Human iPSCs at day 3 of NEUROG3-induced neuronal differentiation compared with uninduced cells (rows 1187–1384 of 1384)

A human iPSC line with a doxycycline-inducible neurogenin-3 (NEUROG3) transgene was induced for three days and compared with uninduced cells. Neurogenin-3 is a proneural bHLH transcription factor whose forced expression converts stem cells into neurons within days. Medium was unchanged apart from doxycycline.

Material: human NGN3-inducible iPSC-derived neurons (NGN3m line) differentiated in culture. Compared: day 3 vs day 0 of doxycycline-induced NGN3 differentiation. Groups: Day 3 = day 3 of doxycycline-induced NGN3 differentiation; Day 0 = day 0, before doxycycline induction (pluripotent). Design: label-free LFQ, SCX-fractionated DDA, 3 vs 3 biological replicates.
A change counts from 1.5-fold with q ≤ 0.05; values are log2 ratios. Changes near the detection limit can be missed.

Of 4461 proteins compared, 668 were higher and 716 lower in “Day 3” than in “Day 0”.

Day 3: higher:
{"gene name": "SARNP", "description": "SAP domain-containing ribonucleoprotein", "log2 ratio": "+0.7"}
{"gene name": "PBX2", "description": "Pre-B-cell leukemia transcription factor 2", "log2 ratio": "+0.7"}
{"gene name": "DST", "description": "Dystonin", "log2 ratio": "+0.7"}
{"gene name": "RTN4", "description": "Reticulon-4", "log2 ratio": "+0.7"}
{"gene name": "COX6B1", "description": "Cytochrome c oxidase subunit 6B1", "log2 ratio": "+0.7"}
{"gene name": "HIP1", "description": "Huntingtin-interacting protein 1", "log2 ratio": "+0.7"}
{"gene name": "HS2ST1", "description": "Heparan sulfate 2-O-sulfotransferase 1", "log2 ratio": "+0.7"}
{"gene name": "USP5", "description": "Ubiquitin carboxyl-terminal hydrolase 5", "log2 ratio": "+0.7"}
{"gene name": "H3BN98", "description": "40S ribosomal protein S15a", "log2 ratio": "+0.7"}
{"gene name": "HDGF", "description": "Hepatoma-derived growth factor", "log2 ratio": "+0.7"}
{"gene name": "DCAF7", "description": "DDB1- and CUL4-associated factor 7", "log2 ratio": "+0.7"}
{"gene name": "MVK", "description": "Mevalonate kinase", "log2 ratio": "+0.7"}
{"gene name": "WDR82", "description": "WD repeat-containing protein 82", "log2 ratio": "+0.7"}
{"gene name": "IDH3A", "description": "Isocitrate dehydrogenase [NAD] subunit alpha, mitochondrial", "log2 ratio": "+0.7"}
{"gene name": "SRSF5", "description": "Serine/arginine-rich splicing factor 5", "log2 ratio": "+0.7"}
{"gene name": "SLC27A4", "description": "Long-chain fatty acid transport protein 4", "log2 ratio": "+0.7"}
{"gene name": "EIF4A3", "description": "Eukaryotic initiation factor 4A-III", "log2 ratio": "+0.7"}
{"gene name": "HTATSF1", "description": "17S U2 SnRNP complex component HTATSF1", "log2 ratio": "+0.7"}
{"gene name": "BICD1", "description": "Protein bicaudal D homolog 1", "log2 ratio": "+0.7"}
{"gene name": "KCTD15", "description": "BTB/POZ domain-containing protein KCTD15", "log2 ratio": "+0.7"}
{"gene name": "RDX", "description": "Radixin", "log2 ratio": "+0.7"}
{"gene name": "PHF6", "description": "PHD finger protein 6", "log2 ratio": "+0.7"}
{"gene name": "RTL8C/RTL8B/RTL8A", "description": "Retrotransposon Gag-like protein 8C", "log2 ratio": "+0.7"}
{"gene name": "DNAJB1", "description": "DnaJ homolog subfamily B member 1", "log2 ratio": "+0.7"}
{"gene name": "PEF1", "description": "Peflin", "log2 ratio": "+0.7"}
{"gene name": "IDH2", "description": "Isocitrate dehydrogenase [NADP], mitochondrial", "log2 ratio": "+0.7"}
{"gene name": "DDB1", "description": "DNA damage-binding protein 1", "log2 ratio": "+0.7"}
{"gene name": "DDX46", "description": "Probable ATP-dependent RNA helicase DDX46", "log2 ratio": "+0.7"}
{"gene name": "PRCP", "description": "Lysosomal Pro-X carboxypeptidase", "log2 ratio": "+0.6"}
{"gene name": "DAB2IP", "description": "Disabled homolog 2-interacting protein", "log2 ratio": "+0.6"}
{"gene name": "PTPA", "description": "Serine/threonine-protein phosphatase 2A activator", "log2 ratio": "+0.6"}
{"gene name": "PIN4", "description": "Peptidyl-prolyl cis-trans isomerase NIMA-interacting 4", "log2 ratio": "+0.6"}
{"gene name": "UBA1", "description": "Ubiquitin-like modifier-activating enzyme 1", "log2 ratio": "+0.6"}
{"gene name": "PPP5C", "description": "Serine/threonine-protein phosphatase 5", "log2 ratio": "+0.6"}
{"gene name": "UFL1", "description": "E3 UFM1-protein ligase 1", "log2 ratio": "+0.6"}
{"gene name": "SEC22B", "description": "Vesicle-trafficking protein SEC22b", "log2 ratio": "+0.6"}
{"gene name": "SKIC8", "description": "Superkiller complex protein 8", "log2 ratio": "+0.6"}
{"gene name": "HSD17B10", "description": "3-hydroxyacyl-CoA dehydrogenase type-2", "log2 ratio": "+0.6"}
{"gene name": "SLC25A6", "description": "ADP/ATP translocase 3", "log2 ratio": "+0.6"}
{"gene name": "GSTK1", "description": "Glutathione S-transferase kappa 1", "log2 ratio": "+0.6"}
{"gene name": "CBX5", "description": "Chromobox protein homolog 5", "log2 ratio": "+0.6"}
{"gene name": "USP16", "description": "Ubiquitin carboxyl-terminal hydrolase 16", "log2 ratio": "+0.6"}
{"gene name": "SLC4A1AP", "description": "Kanadaptin", "log2 ratio": "+0.6"}
{"gene name": "NXF1", "description": "Nuclear RNA export factor 1", "log2 ratio": "+0.6"}
{"gene name": "CIAO2B", "description": "Cytosolic iron-sulfur assembly component 2B", "log2 ratio": "+0.6"}
{"gene name": "MAPK14", "description": "Mitogen-activated protein kinase 14", "log2 ratio": "+0.6"}
{"gene name": "UBLCP1", "description": "Ubiquitin-like domain-containing CTD phosphatase 1", "log2 ratio": "+0.6"}
{"gene name": "WDR70", "description": "WD repeat-containing protein 70", "log2 ratio": "+0.6"}
{"gene name": "GTPBP6", "description": "Putative GTP-binding protein 6", "log2 ratio": "+0.6"}
{"gene name": "SDHB", "description": "Succinate dehydrogenase [ubiquinone] iron-sulfur subunit, mitochondrial", "log2 ratio": "+0.6"}
{"gene name": "RAB2B", "description": "Ras-related protein Rab-2B", "log2 ratio": "+0.6"}
{"gene name": "SRSF9", "description": "Serine/arginine-rich splicing factor 9", "log2 ratio": "+0.6"}
{"gene name": "SOD2", "description": "Superoxide dismutase [Mn], mitochondrial", "log2 ratio": "+0.6"}
{"gene name": "CUEDC2", "description": "CUE domain-containing protein 2", "log2 ratio": "+0.6"}
{"gene name": "ACSL1", "description": "Long-chain-fatty-acid--CoA ligase 1", "log2 ratio": "+0.6"}
{"gene name": "PTBP2", "description": "Polypyrimidine tract-binding protein 2", "log2 ratio": "+0.6"}
{"gene name": "ACP1", "description": "Low molecular weight phosphotyrosine protein phosphatase", "log2 ratio": "+0.6"}
{"gene name": "LIMS1/LIMS2", "description": "LIM and senescent cell antigen-like-containing domain protein 1", "log2 ratio": "+0.6"}
{"gene name": "EPS15L1", "description": "Epidermal growth factor receptor substrate 15-like 1", "log2 ratio": "+0.6"}
{"gene name": "COPB2", "description": "Coatomer subunit beta'", "log2 ratio": "+0.6"}
{"gene name": "FSD1", "description": "Fibronectin type III and SPRY domain-containing protein 1", "log2 ratio": "+0.6"}
{"gene name": "TMEM30A", "description": "Cell cycle control protein 50A", "log2 ratio": "+0.6"}
{"gene name": "WDR26", "description": "WD repeat-containing protein 26", "log2 ratio": "+0.6"}
{"gene name": "SEC13", "description": "Protein SEC13 homolog", "log2 ratio": "+0.6"}
{"gene name": "GSTP1", "description": "Glutathione S-transferase P", "log2 ratio": "+0.6"}
{"gene name": "RBM15B", "description": "Putative RNA-binding protein 15B", "log2 ratio": "+0.6"}
{"gene name": "HMGA1", "description": "High mobility group protein HMG-I/HMG-Y", "log2 ratio": "+0.6"}
{"gene name": "FLOT1", "description": "Flotillin-1", "log2 ratio": "+0.6"}
{"gene name": "REEP5", "description": "Receptor expression-enhancing protein 5", "log2 ratio": "+0.6"}
{"gene name": "CUL5", "description": "Cullin-5", "log2 ratio": "+0.6"}
{"gene name": "ATP5F1A", "description": "ATP synthase F(1) complex subunit alpha, mitochondrial", "log2 ratio": "+0.6"}
{"gene name": "RAP2B", "description": "Ras-related protein Rap-2b", "log2 ratio": "+0.6"}
{"gene name": "EMC8", "description": "ER membrane protein complex subunit 8", "log2 ratio": "+0.6"}
{"gene name": "MTHFR", "description": "Methylenetetrahydrofolate reductase (NADPH)", "log2 ratio": "+0.6"}
{"gene name": "BANF1", "description": "Barrier-to-autointegration factor", "log2 ratio": "+0.6"}
{"gene name": "ASCC2", "description": "Activating signal cointegrator 1 complex subunit 2", "log2 ratio": "+0.6"}
{"gene name": "PRKAR2A", "description": "cAMP-dependent protein kinase type II-alpha regulatory subunit", "log2 ratio": "+0.6"}
{"gene name": "EWSR1", "description": "RNA-binding protein EWS", "log2 ratio": "+0.6"}
{"gene name": "LSM4", "description": "U6 snRNA-associated Sm-like protein LSm4", "log2 ratio": "+0.6"}
{"gene name": "BAX", "description": "Apoptosis regulator BAX", "log2 ratio": "+0.6"}
{"gene name": "CHMP2A", "description": "Charged multivesicular body protein 2a", "log2 ratio": "+0.6"}
{"gene name": "CAPN2", "description": "Calpain-2 catalytic subunit", "log2 ratio": "+0.6"}
{"gene name": "MYEF2", "description": "Myelin expression factor 2", "log2 ratio": "+0.6"}
{"gene name": "RBM26", "description": "RNA-binding protein 26", "log2 ratio": "+0.6"}
{"gene name": "SGTB", "description": "Small glutamine-rich tetratricopeptide repeat-containing protein beta", "log2 ratio": "+0.6"}
{"gene name": "TMPO", "description": "Lamina-associated polypeptide 2, isoform alpha", "log2 ratio": "+0.6"}
{"gene name": "VPS18", "description": "Vacuolar protein sorting-associated protein 18 homolog", "log2 ratio": "+0.6"}
{"gene name": "RHOA", "description": "Transforming protein RhoA", "log2 ratio": "+0.6"}
{"gene name": "POLR3F", "description": "DNA-directed RNA polymerase III subunit RPC6", "log2 ratio": "+0.6"}
{"gene name": "SMARCA5", "description": "SWI/SNF-related matrix-associated actin-dependent regulator of chromatin subfamily A member 5", "log2 ratio": "+0.6"}
{"gene name": "GAPVD1", "description": "GTPase-activating protein and VPS9 domain-containing protein 1", "log2 ratio": "+0.6"}
{"gene name": "PPIL4", "description": "Peptidyl-prolyl cis-trans isomerase-like 4", "log2 ratio": "+0.6"}
{"gene name": "CFAP298", "description": "Cilia- and flagella-associated protein 298", "log2 ratio": "+0.6"}
{"gene name": "DNAJB11", "description": "DnaJ homolog subfamily B member 11", "log2 ratio": "+0.6"}
{"gene name": "RBM5", "description": "RNA-binding protein 5", "log2 ratio": "+0.6"}
{"gene name": "GLO1", "description": "Lactoylglutathione lyase", "log2 ratio": "+0.6"}

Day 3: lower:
{"gene name": "CTH", "protein": "Cystathionine gamma-lyase", "log2 ratio": -0.7}
{"gene name": "UBE2H", "protein": "Ubiquitin-conjugating enzyme E2 H", "log2 ratio": -0.7}
{"gene name": "RRM2", "protein": "Ribonucleoside-diphosphate reductase subunit M2", "log2 ratio": -0.7}
{"gene name": "GPC4", "protein": "Glypican-4", "log2 ratio": -0.7}
{"gene name": "MICU1", "protein": "Calcium uptake protein 1, mitochondrial", "log2 ratio": -0.7}
{"gene name": "DHFR", "protein": "Dihydrofolate reductase", "log2 ratio": -0.7}
{"gene name": "KIAA0319L", "protein": "Dyslexia-associated protein KIAA0319-like protein", "log2 ratio": -0.7}
{"gene name": "MFN2", "protein": "Mitofusin-2", "log2 ratio": -0.7}
{"gene name": "DDX52", "protein": "Probable ATP-dependent RNA helicase DDX52", "log2 ratio": -0.7}
{"gene name": "OAT", "protein": "Ornithine aminotransferase, mitochondrial", "log2 ratio": -0.7}
{"gene name": "OTUD4", "protein": "OTU domain-containing protein 4", "log2 ratio": -0.7}
{"gene name": "MRPS9", "protein": "Small ribosomal subunit protein uS9m", "log2 ratio": -0.7}
{"gene name": "RPS2", "protein": "Small ribosomal subunit protein uS5", "log2 ratio": -0.7}
{"gene name": "TPM1", "protein": "Tropomyosin alpha-1 chain", "log2 ratio": -0.7}
{"gene name": "RAB13", "protein": "Ras-related protein Rab-13", "log2 ratio": -0.7}
{"gene name": "CASP3", "protein": "Caspase-3", "log2 ratio": -0.7}
{"gene name": "OGFOD1", "protein": "Prolyl 3-hydroxylase OGFOD1", "log2 ratio": -0.7}
{"gene name": "ATAD1", "protein": "Outer mitochondrial transmembrane helix translocase", "log2 ratio": -0.7}
{"gene name": "ZNRD2", "protein": "Protein ZNRD2", "log2 ratio": -0.7}
{"gene name": "TUBB4A", "protein": "Tubulin beta-4A chain", "log2 ratio": -0.7}
{"gene name": "UBAP2", "protein": "Ubiquitin-associated protein 2", "log2 ratio": -0.7}
{"gene name": "UBR4", "protein": "E3 ubiquitin-protein ligase UBR4", "log2 ratio": -0.7}
{"gene name": "WDCP", "protein": "WD repeat and coiled-coil-containing protein", "log2 ratio": -0.7}
{"gene name": "SYPL1", "protein": "Synaptophysin like 1", "log2 ratio": -0.7}
{"gene name": "RPS21", "protein": "Small ribosomal subunit protein eS21", "log2 ratio": -0.7}
{"gene name": "PES1", "protein": "Pescadillo homolog", "log2 ratio": -0.7}
{"gene name": "C15orf38-AP3S2", "protein": "Arpin", "log2 ratio": -0.7}
{"gene name": "MDN1", "protein": "Midasin", "log2 ratio": -0.7}
{"gene name": "RPS25", "protein": "Small ribosomal subunit protein eS25", "log2 ratio": -0.7}
{"gene name": "ECI2", "protein": "Enoyl-CoA delta isomerase 2", "log2 ratio": -0.7}
{"gene name": "HOMER1", "protein": "Homer protein homolog 1", "log2 ratio": -0.7}
{"gene name": "MRPS35", "protein": "Small ribosomal subunit protein mS35", "log2 ratio": -0.7}
{"gene name": "PYCR2", "protein": "Pyrroline-5-carboxylate reductase 2", "log2 ratio": -0.7}
{"gene name": "ITSN1", "protein": "Intersectin-1", "log2 ratio": -0.7}
{"gene name": "MVD", "protein": "Diphosphomevalonate decarboxylase", "log2 ratio": -0.7}
{"gene name": "PAPSS1", "protein": "Bifunctional 3'-phosphoadenosine 5'-phosphosulfate synthase 1", "log2 ratio": -0.7}
{"gene name": "GTPBP10", "protein": "GTP-binding protein 10", "log2 ratio": -0.7}
{"gene name": "SDAD1", "protein": "Protein SDA1 homolog", "log2 ratio": -0.7}
{"gene name": "EIF5A/EIF5AL1", "protein": "Eukaryotic translation initiation factor 5A-1", "log2 ratio": -0.7}
{"gene name": "IGF2BP3", "protein": "Insulin-like growth factor 2 mRNA-binding protein 3", "log2 ratio": -0.7}
{"gene name": "NT5C3A", "protein": "Cytosolic 5'-nucleotidase 3A", "log2 ratio": -0.6}
{"gene name": "PRIM1", "protein": "DNA primase small subunit", "log2 ratio": -0.6}
{"gene name": "CHD8", "protein": "Chromodomain-helicase-DNA-binding protein 8", "log2 ratio": -0.6}
{"gene name": "EBNA1BP2", "protein": "Probable rRNA-processing protein EBP2", "log2 ratio": -0.6}
{"gene name": "PTBP3", "protein": "Polypyrimidine tract-binding protein 3", "log2 ratio": -0.6}
{"gene name": "IPO4", "protein": "Importin-4", "log2 ratio": -0.6}
{"gene name": "CTBP1", "protein": "C-terminal-binding protein 1", "log2 ratio": -0.6}
{"gene name": "TNPO3", "protein": "Transportin-3", "log2 ratio": -0.6}
{"gene name": "CCDC6", "protein": "Coiled-coil domain-containing protein 6", "log2 ratio": -0.6}
{"gene name": "SETDB1", "protein": "Histone-lysine N-methyltransferase SETDB1", "log2 ratio": -0.6}
{"gene name": "ADISSP", "protein": "Adipose-secreted signaling protein", "log2 ratio": -0.6}
{"gene name": "MTHFD2", "protein": "Bifunctional methylenetetrahydrofolate dehydrogenase/cyclohydrolase, mitochondrial", "log2 ratio": -0.6}
{"gene name": "PTPN6", "protein": "Tyrosine-protein phosphatase non-receptor type 6", "log2 ratio": -0.6}
{"gene name": "ACOT13", "protein": "Acyl-coenzyme A thioesterase 13", "log2 ratio": -0.6}
{"gene name": "NAMPT", "protein": "Nicotinamide phosphoribosyltransferase", "log2 ratio": -0.6}
{"gene name": "STX6", "protein": "Syntaxin-6", "log2 ratio": -0.6}
{"gene name": "EXOSC5", "protein": "Exosome complex component RRP46", "log2 ratio": -0.6}
{"gene name": "GFPT1", "protein": "Glutamine--fructose-6-phosphate aminotransferase [isomerizing] 1", "log2 ratio": -0.6}
{"gene name": "AARS1", "protein": "Alanine--tRNA ligase, cytoplasmic", "log2 ratio": -0.6}
{"gene name": "WDR3", "protein": "WD repeat-containing protein 3", "log2 ratio": -0.6}
{"gene name": "CHMP1A", "protein": "Charged multivesicular body protein 1a", "log2 ratio": -0.6}
{"gene name": "STXBP3", "protein": "Syntaxin-binding protein 3", "log2 ratio": -0.6}
{"gene name": "MSH2", "protein": "DNA mismatch repair protein Msh2", "log2 ratio": -0.6}
{"gene name": "MYL12A/MYL12B", "protein": "Myosin regulatory light chain 12A", "log2 ratio": -0.6}
{"gene name": "MRPS10", "protein": "Small ribosomal subunit protein uS10m", "log2 ratio": -0.6}
{"gene name": "CENPU", "protein": "Centromere protein U", "log2 ratio": -0.6}
{"gene name": "FAM83D", "protein": "Protein FAM83D", "log2 ratio": -0.6}
{"gene name": "LEMD3", "protein": "Inner nuclear membrane protein Man1", "log2 ratio": -0.6}
{"gene name": "QRSL1", "protein": "Glutamyl-tRNA(Gln) amidotransferase subunit A, mitochondrial", "log2 ratio": -0.6}
{"gene name": "MCM7", "protein": "DNA replication licensing factor MCM7", "log2 ratio": -0.6}
{"gene name": "DNAJA2", "protein": "DnaJ homolog subfamily A member 2", "log2 ratio": -0.6}
{"gene name": "YBX3", "protein": "Y-box-binding protein 3", "log2 ratio": -0.6}
{"gene name": "PUM1", "protein": "Pumilio homolog 1", "log2 ratio": -0.6}
{"gene name": "RBM19", "protein": "Probable RNA-binding protein 19", "log2 ratio": -0.6}
{"gene name": "WDR59", "protein": "GATOR2 complex protein WDR59", "log2 ratio": -0.6}
{"gene name": "FAM177A1", "protein": "Protein FAM177A1", "log2 ratio": -0.6}
{"gene name": "PDCD10", "protein": "Programmed cell death protein 10", "log2 ratio": -0.6}
{"gene name": "NFXL1", "protein": "NF-X1-type zinc finger protein NFXL1", "log2 ratio": -0.6}
{"gene name": "CTNNA1", "protein": "Catenin alpha-1", "log2 ratio": -0.6}
{"gene name": "ISG20L2", "protein": "Interferon-stimulated 20 kDa exonuclease-like 2", "log2 ratio": -0.6}
{"gene name": "GOLGA5", "protein": "Golgin subfamily A member 5", "log2 ratio": -0.6}
{"gene name": "POLD1", "protein": "DNA polymerase delta catalytic subunit", "log2 ratio": -0.6}
{"gene name": "TKT", "protein": "Transketolase", "log2 ratio": -0.6}
{"gene name": "UTP4", "protein": "U3 small nucleolar RNA-associated protein 4 homolog", "log2 ratio": -0.6}
{"gene name": "HSD17B4", "protein": "Peroxisomal multifunctional enzyme type 2", "log2 ratio": -0.6}
{"gene name": "PSME3", "protein": "Proteasome activator complex subunit 3", "log2 ratio": -0.6}
{"gene name": "ARFIP2", "protein": "Arfaptin-2", "log2 ratio": -0.6}
{"gene name": "IGF2R", "protein": "Cation-independent mannose-6-phosphate receptor", "log2 ratio": -0.6}
{"gene name": "SHPK", "protein": "Sedoheptulokinase", "log2 ratio": -0.6}
{"gene name": "NT5DC1", "protein": "5'-nucleotidase domain-containing protein 1", "log2 ratio": -0.6}
{"gene name": "KPNA2", "protein": "Importin subunit alpha-1", "log2 ratio": -0.6}
{"gene name": "BPTF", "protein": "Nucleosome-remodeling factor subunit BPTF", "log2 ratio": -0.6}
{"gene name": "UQCRB", "protein": "Cytochrome b-c1 complex subunit 7", "log2 ratio": -0.6}
{"gene name": "SPAST", "protein": "Spastin", "log2 ratio": -0.6}
{"gene name": "PRDM10", "protein": "PR domain zinc finger protein 10", "log2 ratio": -0.6}
{"gene name": "CDV3", "protein": "Protein CDV3 homolog", "log2 ratio": -0.6}
{"gene name": "RRP12", "protein": "RRP12-like protein", "log2 ratio": -0.6}
{"gene name": "NT5C2", "protein": "Cytosolic purine 5'-nucleotidase", "log2 ratio": -0.6}
{"gene name": "UBL7", "protein": "Ubiquitin-like protein 7", "log2 ratio": -0.6}
{"gene name": "MCM6", "protein": "DNA replication licensing factor MCM6", "log2 ratio": -0.6}
{"gene name": "BMP2K", "protein": "BMP-2-inducible protein kinase", "log2 ratio": -0.6}
{"gene name": "RRAS2", "protein": "Ras-related protein R-Ras2", "log2 ratio": -0.6}